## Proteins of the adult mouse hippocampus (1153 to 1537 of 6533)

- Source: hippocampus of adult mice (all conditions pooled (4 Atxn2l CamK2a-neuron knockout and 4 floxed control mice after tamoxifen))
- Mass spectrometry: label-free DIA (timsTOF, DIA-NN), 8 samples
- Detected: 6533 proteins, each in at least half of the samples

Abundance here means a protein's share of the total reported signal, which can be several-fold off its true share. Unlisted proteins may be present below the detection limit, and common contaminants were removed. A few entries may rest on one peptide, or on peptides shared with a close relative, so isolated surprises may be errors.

| rank | gene | description | organism | amount (%) | seen in |
| --- | --- | --- | --- | --- | --- |
| 1153 | TOLLIP |  |  | 0.016 | 8/8 |
| 1154 | ARFGAP1 |  |  | 0.016 | 8/8 |
| 1155 | SRP72 |  |  | 0.016 | 8/8 |
| 1156 | RARS1 |  |  | 0.016 | 8/8 |
| 1157 | LRRC7 |  |  | 0.016 | 8/8 |
| 1158 | STMN2 |  |  | 0.016 | 8/8 |
| 1159 | NF1 |  |  | 0.016 | 8/8 |
| 1160 | GGT7 |  |  | 0.016 | 8/8 |
| 1161 | NDUFS6 |  |  | 0.016 | 8/8 |
| 1162 | CCDC88A |  |  | 0.016 | 8/8 |
| 1163 | SYT2 |  |  | 0.016 | 8/8 |
| 1164 | MYO6 |  |  | 0.016 | 8/8 |
| 1165 | FKBP3 |  |  | 0.016 | 8/8 |
| 1166 | SH3GL3 |  |  | 0.016 | 8/8 |
| 1167 | LYPLA2 |  |  | 0.016 | 8/8 |
| 1168 | DNAJB11 |  |  | 0.016 | 8/8 |
| 1169 | PSMB3 |  |  | 0.016 | 8/8 |
| 1170 | RAB11B |  |  | 0.016 | 8/8 |
| 1171 | WDR37 |  |  | 0.016 | 8/8 |
| 1172 | MINDY2 |  |  | 0.016 | 8/8 |
| 1173 | RTRAF |  |  | 0.016 | 8/8 |
| 1174 | MAPRE1 |  |  | 0.016 | 8/8 |
| 1175 | CNDP2 |  |  | 0.016 | 8/8 |
| 1176 | CNN3 |  |  | 0.016 | 8/8 |
| 1177 | ADSS2 |  |  | 0.016 | 8/8 |
| 1178 | PSMB4 |  |  | 0.016 | 8/8 |
| 1179 | HAS1 |  |  | 0.016 | 8/8 |
| 1180 | VTA1 |  |  | 0.016 | 8/8 |
| 1181 | HADHA |  |  | 0.016 | 8/8 |
| 1182 | OCIAD2 |  |  | 0.016 | 8/8 |
| 1183 | RUVBL2 |  |  | 0.016 | 8/8 |
| 1184 | TIMM44 |  |  | 0.016 | 8/8 |
| 1185 | TMEM65 |  |  | 0.016 | 8/8 |
| 1186 | AK4P3 |  |  | 0.015 | 6/8 |
| 1187 | RDX |  |  | 0.015 | 8/8 |
| 1188 | STXBP5L |  |  | 0.015 | 8/8 |
| 1189 | PFDN4 |  |  | 0.015 | 8/8 |
| 1190 | KCNMA1 |  |  | 0.015 | 8/8 |
| 1191 | CKMT1B |  |  | 0.015 | 8/8 |
| 1192 | FARSB |  |  | 0.015 | 8/8 |
| 1193 | ITPKA |  |  | 0.015 | 8/8 |
| 1194 | PEX5L |  |  | 0.015 | 8/8 |
| 1195 | PACS2 |  |  | 0.015 | 8/8 |
| 1196 | ACADM |  |  | 0.015 | 8/8 |
| 1197 | EIF4A3 |  |  | 0.015 | 8/8 |
| 1198 | GET3 |  |  | 0.015 | 8/8 |
| 1199 | KIF5B |  |  | 0.015 | 8/8 |
| 1200 | ALYREF |  |  | 0.015 | 8/8 |
| 1201 | ABLIM2 |  |  | 0.015 | 8/8 |
| 1202 | SIK3 |  |  | 0.015 | 8/8 |
| 1203 | SH3BGRL |  |  | 0.015 | 8/8 |
| 1204 | CLIP2 |  |  | 0.015 | 8/8 |
| 1205 | YBX1 |  |  | 0.015 | 8/8 |
| 1206 | ESD |  |  | 0.015 | 8/8 |
| 1207 | NCEH1 |  |  | 0.015 | 8/8 |
| 1208 | CKAP5 |  |  | 0.015 | 8/8 |
| 1209 | BRSK2 |  |  | 0.015 | 8/8 |
| 1210 | PSMD13 |  |  | 0.015 | 8/8 |
| 1211 | TSPAN2 |  |  | 0.015 | 8/8 |
| 1212 | DBT |  |  | 0.015 | 8/8 |
| 1213 | SEC23A |  |  | 0.015 | 8/8 |
| 1214 | CNR1 |  |  | 0.015 | 8/8 |
| 1215 | BANF1 |  |  | 0.015 | 8/8 |
| 1216 | PTBP2 |  |  | 0.015 | 8/8 |
| 1217 | TINAGL1 |  |  | 0.015 | 8/8 |
| 1218 | GLRX3 |  |  | 0.015 | 8/8 |
| 1219 | MESD |  |  | 0.015 | 8/8 |
| 1220 | ADAP1 |  |  | 0.015 | 8/8 |
| 1221 | SNRPD1 |  |  | 0.015 | 8/8 |
| 1222 | AIMP2 |  |  | 0.015 | 8/8 |
| 1223 | ARMC1 |  |  | 0.015 | 8/8 |
| 1224 | SBDS |  |  | 0.015 | 8/8 |
| 1225 | EEA1 |  |  | 0.015 | 8/8 |
| 1226 | NDUFS3 |  |  | 0.015 | 8/8 |
| 1227 | ATXN2 |  |  | 0.015 | 8/8 |
| 1228 | TPM2 |  |  | 0.015 | 8/8 |
| 1229 | GAP43 |  |  | 0.014 | 8/8 |
| 1230 | DGKB |  |  | 0.014 | 8/8 |
| 1231 | CCAR2 |  |  | 0.014 | 8/8 |
| 1232 | STRN3 |  |  | 0.014 | 8/8 |
| 1233 | ASTN1 |  |  | 0.014 | 8/8 |
| 1234 | PSPC1 |  |  | 0.014 | 8/8 |
| 1235 | VAT1 |  |  | 0.014 | 8/8 |
| 1236 | RGS12 |  |  | 0.014 | 8/8 |
| 1237 | ABHD12 |  |  | 0.014 | 8/8 |
| 1238 | TMOD1 |  |  | 0.014 | 8/8 |
| 1239 | GNG5 |  |  | 0.014 | 8/8 |
| 1240 | CUL3 |  |  | 0.014 | 8/8 |
| 1241 | RALB |  |  | 0.014 | 8/8 |
| 1242 | PRUNE2 |  |  | 0.014 | 8/8 |
| 1243 | YTHDF3 |  |  | 0.014 | 8/8 |
| 1244 | OSBPL1A |  |  | 0.014 | 8/8 |
| 1245 | EHD1 |  |  | 0.014 | 8/8 |
| 1246 | UFD1 |  |  | 0.014 | 8/8 |
| 1247 | RAPGEF4 |  |  | 0.014 | 8/8 |
| 1248 | FARP1 |  |  | 0.014 | 8/8 |
| 1249 | CACNB1 |  |  | 0.014 | 8/8 |
| 1250 | PSMD9 |  |  | 0.014 | 8/8 |
| 1251 | TMED10 |  |  | 0.014 | 8/8 |
| 1252 | SNCB |  |  | 0.014 | 8/8 |
| 1253 | RYR2 |  |  | 0.014 | 8/8 |
| 1254 | SEC13 |  |  | 0.014 | 8/8 |
| 1255 | MACROD2 |  |  | 0.014 | 8/8 |
| 1256 | SNX2 |  |  | 0.014 | 8/8 |
| 1257 | SNX1 |  |  | 0.014 | 8/8 |
| 1258 | TECR |  |  | 0.014 | 8/8 |
| 1259 | NGEF |  |  | 0.014 | 8/8 |
| 1260 | LANCL1 |  |  | 0.014 | 8/8 |
| 1261 | DNM2 |  |  | 0.014 | 8/8 |
| 1262 | KSR1 |  |  | 0.014 | 8/8 |
| 1263 | API5 |  |  | 0.014 | 8/8 |
| 1264 | SHOC2 |  |  | 0.014 | 8/8 |
| 1265 | GARS1 |  |  | 0.014 | 8/8 |
| 1266 | RILPL1 |  |  | 0.014 | 8/8 |
| 1267 | TIPRL |  |  | 0.014 | 8/8 |
| 1268 | FSD1 |  |  | 0.014 | 8/8 |
| 1269 | RAB23 |  |  | 0.014 | 8/8 |
| 1270 | SNX4 |  |  | 0.014 | 8/8 |
| 1271 | ABCF2 |  |  | 0.014 | 8/8 |
| 1272 | PPP2R2A |  |  | 0.014 | 8/8 |
| 1273 | PKNOX2 |  |  | 0.014 | 7/8 |
| 1274 | HSD17B10 |  |  | 0.014 | 8/8 |
| 1275 | ACSL6 |  |  | 0.014 | 8/8 |
| 1276 | FAAH |  |  | 0.014 | 8/8 |
| 1277 | PDXK |  |  | 0.014 | 8/8 |
| 1278 | ARFIP2 |  |  | 0.014 | 8/8 |
| 1279 | HSDL2 |  |  | 0.014 | 8/8 |
| 1280 | GNA13 |  |  | 0.014 | 8/8 |
| 1281 | H1-5 |  |  | 0.014 | 8/8 |
| 1282 | AAMP |  |  | 0.014 | 8/8 |
| 1283 | CYLD |  |  | 0.014 | 8/8 |
| 1284 | CARHSP1 |  |  | 0.014 | 8/8 |
| 1285 | PLPPR4 |  |  | 0.014 | 8/8 |
| 1286 | PPT1 |  |  | 0.014 | 8/8 |
| 1287 | KIF3B |  |  | 0.014 | 8/8 |
| 1288 | CAPZA1 |  |  | 0.014 | 8/8 |
| 1289 | AK3 |  |  | 0.014 | 8/8 |
| 1290 | OSBP |  |  | 0.014 | 8/8 |
| 1291 | CALU |  |  | 0.014 | 8/8 |
| 1292 | CLCN3 |  |  | 0.014 | 8/8 |
| 1293 | HINT1 |  |  | 0.014 | 8/8 |
| 1294 | SNTA1 |  |  | 0.014 | 8/8 |
| 1295 | G6PD |  |  | 0.014 | 8/8 |
| 1296 | AGRN |  |  | 0.014 | 8/8 |
| 1297 | EXOC4 |  |  | 0.014 | 8/8 |
| 1298 | BROX |  |  | 0.014 | 8/8 |
| 1299 | EIF2S3 |  |  | 0.014 | 8/8 |
| 1300 | SRGAP3 |  |  | 0.014 | 8/8 |
| 1301 | GAPVD1 |  |  | 0.014 | 8/8 |
| 1302 | TXN2 |  |  | 0.014 | 8/8 |
| 1303 | OGA |  |  | 0.014 | 8/8 |
| 1304 | CRYAB |  |  | 0.014 | 8/8 |
| 1305 | DDX17 |  |  | 0.013 | 8/8 |
| 1306 | STRN |  |  | 0.013 | 8/8 |
| 1307 | PREPL |  |  | 0.013 | 8/8 |
| 1308 | STUB1 |  |  | 0.013 | 8/8 |
| 1309 | PFDN5 |  |  | 0.013 | 8/8 |
| 1310 | PREP |  |  | 0.013 | 8/8 |
| 1311 | GABBR2 |  |  | 0.013 | 8/8 |
| 1312 | VPS50 |  |  | 0.013 | 8/8 |
| 1313 | THRAP3 |  |  | 0.013 | 8/8 |
| 1314 | EIF2S2 |  |  | 0.013 | 8/8 |
| 1315 | EIPR1 |  |  | 0.013 | 8/8 |
| 1316 | VPS16 |  |  | 0.013 | 8/8 |
| 1317 | MYO1D |  |  | 0.013 | 8/8 |
| 1318 | APBA2 |  |  | 0.013 | 8/8 |
| 1319 | NPTXR |  |  | 0.013 | 8/8 |
| 1320 | EIF3G |  |  | 0.013 | 8/8 |
| 1321 | MYH11 |  |  | 0.013 | 8/8 |
| 1322 | OXSR1 |  |  | 0.013 | 8/8 |
| 1323 | SHMT2 |  |  | 0.013 | 8/8 |
| 1324 | PTRH2 |  |  | 0.013 | 8/8 |
| 1325 | MRTFB |  |  | 0.013 | 8/8 |
| 1326 | CIRBP |  |  | 0.013 | 8/8 |
| 1327 | TIMM8A |  |  | 0.013 | 8/8 |
| 1328 | SAE1 |  |  | 0.013 | 8/8 |
| 1329 | TWF1 |  |  | 0.013 | 8/8 |
| 1330 | TWF2 |  |  | 0.013 | 8/8 |
| 1331 | ADK |  |  | 0.013 | 8/8 |
| 1332 | PRDX2 |  |  | 0.013 | 8/8 |
| 1333 | TANC2 |  |  | 0.013 | 8/8 |
| 1334 | CACNB4 |  |  | 0.013 | 8/8 |
| 1335 | ARPP21 |  |  | 0.013 | 8/8 |
| 1336 | HK2 |  |  | 0.013 | 8/8 |
| 1337 | BCKDHA |  |  | 0.013 | 8/8 |
| 1338 | CELF1 |  |  | 0.013 | 8/8 |
| 1339 | CHP1 |  |  | 0.013 | 8/8 |
| 1340 | ALAD |  |  | 0.013 | 8/8 |
| 1341 | DYNC1I2 |  |  | 0.013 | 8/8 |
| 1342 | PPFIA2 |  |  | 0.013 | 8/8 |
| 1343 | EIF3B |  |  | 0.013 | 8/8 |
| 1344 | RHOT1 |  |  | 0.013 | 8/8 |
| 1345 | HMOX2 |  |  | 0.013 | 8/8 |
| 1346 | ABL2 |  |  | 0.013 | 8/8 |
| 1347 | CAB39 |  |  | 0.013 | 8/8 |
| 1348 | RANBP3 |  |  | 0.013 | 8/8 |
| 1349 | STX7 |  |  | 0.013 | 8/8 |
| 1350 | SHANK1 |  |  | 0.013 | 8/8 |
| 1351 | APBA1 |  |  | 0.013 | 8/8 |
| 1352 | LMNB2 |  |  | 0.013 | 8/8 |
| 1353 | BCAN |  |  | 0.013 | 8/8 |
| 1354 | ITPR1 |  |  | 0.013 | 8/8 |
| 1355 | ASPA |  |  | 0.013 | 8/8 |
| 1356 | EXOC2 |  |  | 0.013 | 8/8 |
| 1357 | CTTNBP2 |  |  | 0.013 | 8/8 |
| 1358 | ADAM23 |  |  | 0.013 | 8/8 |
| 1359 | SLC25A1 |  |  | 0.013 | 8/8 |
| 1360 | SGTB |  |  | 0.013 | 8/8 |
| 1361 | UNC13A |  |  | 0.013 | 8/8 |
| 1362 | SEC22B |  |  | 0.013 | 8/8 |
| 1363 | BRAF |  |  | 0.013 | 8/8 |
| 1364 | PTPRA |  |  | 0.013 | 8/8 |
| 1365 | EIF5 |  |  | 0.013 | 8/8 |
| 1366 | SRSF7 |  |  | 0.013 | 8/8 |
| 1367 | CPSF7 |  |  | 0.012 | 8/8 |
| 1368 | RPL23 |  |  | 0.012 | 8/8 |
| 1369 | USP7 |  |  | 0.012 | 8/8 |
| 1370 | SRPRB |  |  | 0.012 | 8/8 |
| 1371 | PPP1R12A |  |  | 0.012 | 8/8 |
| 1372 | ME3 |  |  | 0.012 | 8/8 |
| 1373 | EXOC5 |  |  | 0.012 | 8/8 |
| 1374 | GABRB2 |  |  | 0.012 | 8/8 |
| 1375 | LGI3 |  |  | 0.012 | 8/8 |
| 1376 | MRPS34 |  |  | 0.012 | 8/8 |
| 1377 | SEC14L2 |  |  | 0.012 | 8/8 |
| 1378 | PDE4B |  |  | 0.012 | 8/8 |
| 1379 | VPS33A |  |  | 0.012 | 8/8 |
| 1380 | UBE2Q1 |  |  | 0.012 | 8/8 |
| 1381 | GPX4 |  |  | 0.012 | 8/8 |
| 1382 | CUL1 |  |  | 0.012 | 8/8 |
| 1383 | NOS1 |  |  | 0.012 | 8/8 |
| 1384 | FRRS1L |  |  | 0.012 | 8/8 |
| 1385 | PTPRS |  |  | 0.012 | 8/8 |
| 1386 | EIF4A2 |  |  | 0.012 | 8/8 |
| 1387 | ACAA1 |  |  | 0.012 | 8/8 |
| 1388 | USO1 |  |  | 0.012 | 8/8 |
| 1389 | MICU3 |  |  | 0.012 | 8/8 |
| 1390 | PHF24 |  |  | 0.012 | 8/8 |
| 1391 | SNRPF |  |  | 0.012 | 8/8 |
| 1392 | NADK2 |  |  | 0.012 | 8/8 |
| 1393 | CUL5 |  |  | 0.012 | 8/8 |
| 1394 | PMM2 |  |  | 0.012 | 8/8 |
| 1395 | PKP4 |  |  | 0.012 | 8/8 |
| 1396 | AGPAT3 |  |  | 0.012 | 8/8 |
| 1397 | MAP2K6 |  |  | 0.012 | 8/8 |
| 1398 | EPHA4 |  |  | 0.012 | 8/8 |
| 1399 | ILF3 |  |  | 0.012 | 8/8 |
| 1400 | PURG |  |  | 0.012 | 8/8 |
| 1401 | UBE2Z |  |  | 0.012 | 8/8 |
| 1402 | DAZAP1 |  |  | 0.012 | 8/8 |
| 1403 | SAR1B |  |  | 0.012 | 8/8 |
| 1404 | ATP2B4 |  |  | 0.012 | 8/8 |
| 1405 | TSFM |  |  | 0.012 | 8/8 |
| 1406 | EEF1D |  |  | 0.012 | 8/8 |
| 1407 | ATL3 |  |  | 0.012 | 8/8 |
| 1408 | CCDC177 | Coiled-coil domain-containing protein 177 | Ursus maritimus | 0.012 | 8/8 |
| 1409 | IARS1 |  |  | 0.012 | 8/8 |
| 1410 | PSD |  |  | 0.012 | 8/8 |
| 1411 | ALDH7A1 |  |  | 0.012 | 8/8 |
| 1412 | PRKCSH |  |  | 0.012 | 8/8 |
| 1413 | PLXNA1 |  |  | 0.012 | 8/8 |
| 1414 | SSB |  |  | 0.012 | 8/8 |
| 1415 | PDK3 |  |  | 0.012 | 8/8 |
| 1416 | HSD17B4 |  |  | 0.012 | 8/8 |
| 1417 | CACNA2D3 |  |  | 0.012 | 8/8 |
| 1418 | AP1G1 |  |  | 0.012 | 8/8 |
| 1419 | SYNRG |  |  | 0.012 | 8/8 |
| 1420 | PACSIN2 |  |  | 0.012 | 8/8 |
| 1421 | CPNE2 |  |  | 0.012 | 8/8 |
| 1422 | COQ7 |  |  | 0.012 | 8/8 |
| 1423 | NUDT21 |  |  | 0.012 | 8/8 |
| 1424 | SNRNP70 |  |  | 0.012 | 8/8 |
| 1425 | RUVBL1 |  |  | 0.012 | 8/8 |
| 1426 | COPB2 |  |  | 0.012 | 8/8 |
| 1427 | UFM1 |  |  | 0.012 | 8/8 |
| 1428 | ARHGAP35 |  |  | 0.012 | 8/8 |
| 1429 | CSE1L |  |  | 0.012 | 8/8 |
| 1430 | OSCP1 |  |  | 0.012 | 8/8 |
| 1431 | EMD |  |  | 0.012 | 8/8 |
| 1432 | UBE3A |  |  | 0.012 | 8/8 |
| 1433 | CAMKK1 |  |  | 0.012 | 8/8 |
| 1434 | RPLP0 |  |  | 0.012 | 8/8 |
| 1435 | RPS26 |  |  | 0.012 | 8/8 |
| 1436 | GRAMD1B |  |  | 0.012 | 8/8 |
| 1437 | PDCD6 |  |  | 0.011 | 8/8 |
| 1438 | PDIA6 |  |  | 0.011 | 8/8 |
| 1439 | ARGLU1 |  |  | 0.011 | 8/8 |
| 1440 | WNK1 |  |  | 0.011 | 8/8 |
| 1441 | CLIP1 |  |  | 0.011 | 8/8 |
| 1442 | RAPGEF2 |  |  | 0.011 | 8/8 |
| 1443 | SORBS2 |  |  | 0.011 | 8/8 |
| 1444 | UPF1 |  |  | 0.011 | 8/8 |
| 1445 | RRBP1 |  |  | 0.011 | 8/8 |
| 1446 | RABGAP1 |  |  | 0.011 | 8/8 |
| 1447 | NMT1 |  |  | 0.011 | 8/8 |
| 1448 | SLC12A2 |  |  | 0.011 | 8/8 |
| 1449 | UBE2R2 |  |  | 0.011 | 8/8 |
| 1450 | CDC42EP4 |  |  | 0.011 | 8/8 |
| 1451 | PIP4K2A |  |  | 0.011 | 8/8 |
| 1452 | MYDGF |  |  | 0.011 | 8/8 |
| 1453 | USP46 |  |  | 0.011 | 8/8 |
| 1454 | MAPK8IP3 |  |  | 0.011 | 8/8 |
| 1455 | DCPS |  |  | 0.011 | 8/8 |
| 1456 | SUMO2 |  |  | 0.011 | 8/8 |
| 1457 | SLC6A1 |  |  | 0.011 | 8/8 |
| 1458 | DNAJC13 |  |  | 0.011 | 8/8 |
| 1459 | BUB3 |  |  | 0.011 | 8/8 |
| 1460 | FKBP2 |  |  | 0.011 | 8/8 |
| 1461 | LUC7L |  |  | 0.011 | 8/8 |
| 1462 | NDUFB7 |  |  | 0.011 | 8/8 |
| 1463 | MTHFD1 |  |  | 0.011 | 8/8 |
| 1464 | ERP29 |  |  | 0.011 | 8/8 |
| 1465 | CADM4 |  |  | 0.011 | 8/8 |
| 1466 | WASL |  |  | 0.011 | 8/8 |
| 1467 | MMUT |  |  | 0.011 | 8/8 |
| 1468 | H2AC21 |  |  | 0.011 | 8/8 |
| 1469 | EIF3E |  |  | 0.011 | 8/8 |
| 1470 | DNAJA4 |  |  | 0.011 | 8/8 |
| 1471 | GANAB |  |  | 0.011 | 8/8 |
| 1472 | RBM39 |  |  | 0.011 | 8/8 |
| 1473 | GPRC5B |  |  | 0.011 | 8/8 |
| 1474 | NFS1 |  |  | 0.011 | 8/8 |
| 1475 | HDLBP |  |  | 0.011 | 8/8 |
| 1476 | PPP2R5A |  |  | 0.011 | 8/8 |
| 1477 | EPRS1 |  |  | 0.011 | 8/8 |
| 1478 | MACROD1 |  |  | 0.011 | 8/8 |
| 1479 | METAP2 |  |  | 0.011 | 8/8 |
| 1480 | GABRA1 |  |  | 0.011 | 8/8 |
| 1481 | CISD2 |  |  | 0.011 | 8/8 |
| 1482 | SEC61B |  |  | 0.011 | 8/8 |
| 1483 | PSMD4 |  |  | 0.011 | 8/8 |
| 1484 | ELOB |  |  | 0.011 | 8/8 |
| 1485 | SHROOM2 |  |  | 0.011 | 8/8 |
| 1486 | SH3GLB1 |  |  | 0.011 | 8/8 |
| 1487 | CHMP2B |  |  | 0.011 | 8/8 |
| 1488 | ARHGAP21 |  |  | 0.011 | 8/8 |
| 1489 | NDUFA12 |  |  | 0.011 | 8/8 |
| 1490 | ROMO1 |  |  | 0.011 | 8/8 |
| 1491 | fam177a1 | Family with sequence similarity 177 member A1 | Cyclopterus lumpus | 0.011 | 8/8 |
| 1492 | TNIK |  |  | 0.011 | 8/8 |
| 1493 | SRP68 |  |  | 0.011 | 8/8 |
| 1494 | PLPBP |  |  | 0.011 | 8/8 |
| 1495 | PPA2 |  |  | 0.011 | 8/8 |
| 1496 | NUDC |  |  | 0.011 | 8/8 |
| 1497 | GNL1 |  |  | 0.011 | 8/8 |
| 1498 | PCYT2 |  |  | 0.011 | 8/8 |
| 1499 | USP15 |  |  | 0.011 | 8/8 |
| 1500 | DOCK4 |  |  | 0.011 | 8/8 |
| 1501 | TBCB |  |  | 0.011 | 8/8 |
| 1502 | PSMD14 |  |  | 0.011 | 8/8 |
| 1503 | ABHD6 |  |  | 0.011 | 8/8 |
| 1504 | KCTD4 |  |  | 0.011 | 8/8 |
| 1505 | GRPEL1 |  |  | 0.011 | 8/8 |
| 1506 | TIMM22 |  |  | 0.011 | 8/8 |
| 1507 | NOP56 |  |  | 0.011 | 8/8 |
| 1508 | CDH11 |  |  | 0.011 | 8/8 |
| 1509 | SHISA7 |  |  | 0.011 | 8/8 |
| 1510 | ACYP1 |  |  | 0.011 | 8/8 |
| 1511 | CDKL5 |  |  | 0.011 | 8/8 |
| 1512 | ATCAY |  |  | 0.011 | 8/8 |
| 1513 | SLC27A1 |  |  | 0.011 | 8/8 |
| 1514 | SRSF11 |  |  | 0.011 | 8/8 |
| 1515 | DST |  |  | 0.011 | 8/8 |
| 1516 | MYH14 |  |  | 0.011 | 8/8 |
| 1517 | PLXNA4 |  |  | 0.011 | 8/8 |
| 1518 | TARS1 |  |  | 0.011 | 8/8 |
| 1519 | KPNA1 |  |  | 0.011 | 8/8 |
| 1520 | DDAH2 |  |  | 0.011 | 8/8 |
| 1521 | HCN1 |  |  | 0.01 | 8/8 |
| 1522 | APBB1 |  |  | 0.01 | 8/8 |
| 1523 | CSK |  |  | 0.01 | 8/8 |
| 1524 | GPC1 |  |  | 0.01 | 8/8 |
| 1525 | TM9SF2 |  |  | 0.01 | 8/8 |
| 1526 | GNG7 |  |  | 0.01 | 8/8 |
| 1527 | WDR44 |  |  | 0.01 | 8/8 |
| 1528 | NAP1L4 |  |  | 0.01 | 8/8 |
| 1529 | POLR2M |  |  | 0.01 | 8/8 |
| 1530 | ZFR |  |  | 0.01 | 8/8 |
| 1531 | ASAP1 |  |  | 0.01 | 8/8 |
| 1532 | EIF3H |  |  | 0.01 | 8/8 |
| 1533 | RAB15 |  |  | 0.01 | 8/8 |
| 1534 | ALCAM |  |  | 0.01 | 8/8 |
| 1535 | ALDH4A1 |  |  | 0.01 | 8/8 |
| 1536 | RABGGTA |  |  | 0.01 | 8/8 |
| 1537 | LACTB |  |  | 0.01 | 8/8 |